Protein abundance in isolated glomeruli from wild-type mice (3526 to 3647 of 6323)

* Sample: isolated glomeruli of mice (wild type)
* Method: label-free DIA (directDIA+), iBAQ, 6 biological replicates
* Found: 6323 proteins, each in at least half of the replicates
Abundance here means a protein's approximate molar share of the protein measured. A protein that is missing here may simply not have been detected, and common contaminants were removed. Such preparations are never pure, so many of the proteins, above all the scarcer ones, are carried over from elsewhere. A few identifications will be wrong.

Rank	Gene	Accession	Amount (ppm)	Seen in
3526	Clp1	Q99LI9	5.7	6/6
3527	Slc25a13	Q9QXX4	5.7	6/6
3528	Fbxo6	Q9QZN4	5.7	6/6
3529	Ptpn2	Q06180	5.7	6/6
3530	Nhsl2	B1AXH1	5.7	6/6
3531	Ebna1bp2	Q9D903	5.7	6/6
3532	Ddrgk1	Q80WW9	5.7	6/6
3533	Krr1	Q8BGA5	5.7	6/6
3534	Igkv1-135	A0A0B4J1H7	5.7	6/6
3535	Ggh	Q9Z0L8	5.7	6/6
3536	Sec24b	Q80ZX0	5.7	6/6
3537	Exoc3l4	Q6DIA2	5.7	6/6
3538	Ccnd3	P30282	5.6	6/6
3539	Thop1	Q8C1A5	5.6	6/6
3540	Mep1a	P28825	5.6	6/6
3541	Slc8a1	P70414	5.6	6/6
3542	Snx4	Q91YJ2	5.6	6/6
3543	Cdr2l	A2A6T1	5.6	6/6
3544	Renbp	P82343	5.6	6/6
3545	Acsl1	P41216	5.6	6/6
3546	Spice1	Q8C804	5.6	6/6
3547	Nup42	Q8CIC2	5.6	6/6
3548	Plcg1	Q62077	5.6	6/6
3549	Smad4	P97471	5.6	6/6
3550	Chkb	O55229	5.6	6/6
3551	Prrc2b	Q7TPM1	5.6	6/6
3552	Zmiz1	Q6P1E1	5.6	6/6
3553	Fam3c	Q91VU0	5.6	6/6
3554	Fkbp10	Q61576	5.6	6/6
3555	Ache	P21836	5.6	6/6
3556	Ube2k	P61087	5.6	6/6
3557	Gm7694	J3QNH8	5.6	6/6
3558	Plod3	Q9R0E1	5.6	6/6
3559	Acox3	Q9EPL9	5.6	6/6
3560	Cactin	Q9CS00	5.6	6/6
3561	Rnf34	Q99KR6	5.6	6/6
3562	Mtch1	Q791T5	5.6	6/6
3563	Trim32	Q8CH72	5.6	6/6
3564	Camlg	P49070	5.6	6/6
3565	Hes1	P35428	5.6	6/6
3566	Gbp9	Q8BTS3	5.5	6/6
3567	Cryzl1	Q921W4	5.5	6/6
3568	Vcam1	P29533	5.5	6/6
3569	Cdkn2aip	Q8BI72	5.5	6/6
3570	Sars2	Q9JJL8	5.5	6/6
3571	Zranb2	Q9R020	5.5	6/6
3572	Dock4	P59764	5.5	6/6
3573	Sh3rf1	Q69ZI1	5.5	6/6
3574	Usf2	Q64705	5.5	6/6
3575	Tsc22d3	Q9Z2S7	5.5	6/6
3576	Timm44	O35857	5.5	6/6
3577	Mlec	Q6ZQI3	5.5	6/6
3578	Cyp51a1	Q8K0C4	5.5	6/6
3579	Lig3	P97386	5.5	6/6
3580	Vps72	Q62481	5.5	6/6
3581	Cbx8	Q9QXV1	5.5	6/6
3582	Vsig10	D3YX43	5.5	6/6
3583	Pdxdc1	Q99K01	5.5	6/6
3584	Cnot9	Q9JKY0	5.5	6/6
3585	Pithd1	Q8BWR2	5.5	3/6
3586	Tbc1d9b	Q5SVR0	5.5	6/6
3587	Wdr48	Q8BH57	5.5	6/6
3588	Adamts5	Q9R001	5.5	6/6
3589	Crot	Q9DC50	5.5	6/6
3590	Mical1	Q8VDP3	5.5	6/6
3591	Thumpd3	P97770	5.5	6/6
3592	Tcirg1	Q9JHF5	5.5	6/6
3593	Pex11b	Q9Z210	5.5	5/6
3594	Ablim3	Q69ZX8	5.5	6/6
3595	Pds5a	Q6A026	5.5	6/6
3596	Arap1	Q4LDD4	5.4	6/6
3597	Exoc1	Q8R3S6	5.4	6/6
3598	Vps26c	O35075	5.4	6/6
3599	Cep135	Q6P5D4	5.4	6/6
3600	Reep3	Q99KK1	5.4	6/6
3601	Spast	Q9QYY8	5.4	6/6
3602	Gpc4	P51655	5.4	6/6
3603	Ntan1	Q64311	5.4	6/6
3604	Hgh1	Q8C3I8	5.4	6/6
3605	Akr1e2	Q9DCT1	5.4	6/6
3606	Dmwd	Q08274	5.4	6/6
3607	Spred2	Q924S7	5.4	6/6
3608	Ctsg	P28293	5.4	6/6
3609	Tnfrsf14	Q80WM9	5.4	6/6
3610	Ddx47	Q9CWX9	5.4	6/6
3611	Mif4gd	Q3UBZ5	5.4	6/6
3612	Trip12	G5E870	5.4	6/6
3613	Mpp7	Q8BVD5	5.4	6/6
3614	Ctps2	P70303	5.4	6/6
3615	Dtd1	Q9DD18	5.4	6/6
3616	Decr2	Q9WV68	5.4	6/6
3617	Znfx1	Q8R151	5.4	6/6
3618	Mrc1	Q61830	5.4	6/6
3619	Gas6	Q61592	5.4	6/6
3620	Ank3	G5E8K5	5.4	6/6
3621	Snx16	Q8C080	5.4	6/6
3622	Arhgef40	Q3UPH7	5.4	6/6
3623	Samm50	Q8BGH2	5.4	6/6
3624	Vwf	Q8CIZ8	5.4	6/6
3625	Rilp	Q5ND29	5.4	6/6
3626	Zpr1	Q62384	5.4	6/6
3627	Serping1	P97290	5.4	6/6
3628	Bag3	Q9JLV1	5.4	6/6
3629	Pdcl	Q9DBX2	5.3	6/6
3630	Atxn10	P28658	5.3	6/6
3631	Dbr1	Q923B1	5.3	6/6
3632	Dnajc12	Q9R022	5.3	6/6
3633	Pes1	Q9EQ61	5.3	6/6
3634	Man2a1	P27046	5.3	6/6
3635	Abhd11	Q8K4F5	5.3	6/6
3636	Map2k4	P47809	5.3	6/6
3637	Taf12	Q8VE65	5.3	6/6
3638	Itm2c	Q91VK4	5.3	6/6
3639	Vps26b	Q8C0E2	5.3	6/6
3640	Sox17	Q61473	5.3	6/6
3641	Lifr	P42703	5.3	6/6
3642	Prp4k	Q61136	5.3	6/6
3643	Glod5	Q9D8I3	5.3	6/6
3644	Bsnd	Q8VIM4	5.3	6/6
3645	Cbs	Q91WT9	5.3	6/6
3646	Ankle2	Q6P1H6	5.3	6/6
3647	Mrpl19	Q9D338	5.3	6/6